## MSMEG_3637 (CBS domain protein) in Mycolicibacterium smegmatis

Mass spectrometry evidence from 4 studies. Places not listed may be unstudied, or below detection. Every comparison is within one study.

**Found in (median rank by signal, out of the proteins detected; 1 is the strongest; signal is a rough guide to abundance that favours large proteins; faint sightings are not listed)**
cultured cells; rank 1600 of 3600 (4 studies, 720 to 2300)

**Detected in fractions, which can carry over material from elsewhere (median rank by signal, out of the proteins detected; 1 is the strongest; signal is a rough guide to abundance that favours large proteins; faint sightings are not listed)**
cultured cells, ribosomes; rank 330 of 3100 (1 study)

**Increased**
heat shock 45 °C for 3 h vs 37 °C, wild type [Mycolicibacterium smegmatis MC2 155 cultures grown in 7H9 medium]: 1.9x (n=3)